# CHLRE_06g282800v5 (isocitrate lyase), Chlamydomonas reinhardtii

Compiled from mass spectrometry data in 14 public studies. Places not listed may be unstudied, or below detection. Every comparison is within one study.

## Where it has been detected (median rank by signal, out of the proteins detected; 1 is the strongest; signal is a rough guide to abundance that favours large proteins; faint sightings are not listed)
cultured cells; #48 of 2700 (10 studies, middle half 28 to 76)

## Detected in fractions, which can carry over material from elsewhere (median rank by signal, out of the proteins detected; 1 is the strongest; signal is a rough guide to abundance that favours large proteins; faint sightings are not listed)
cultured cells, thylakoids; #61 of 2200 (1 study)
cultured cells, membranes; #120 of 1800 (1 study)
thylakoids, BN-PAGE gel region; #86 of 820 (1 study)
cultured cells, cilia; #140 of 820 (1 study)
cilia; #170 of 1100 (1 study)

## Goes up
stt7 knockout vs wild type — Chlamydomonas reinhardtii cells — 1.7× (n=4)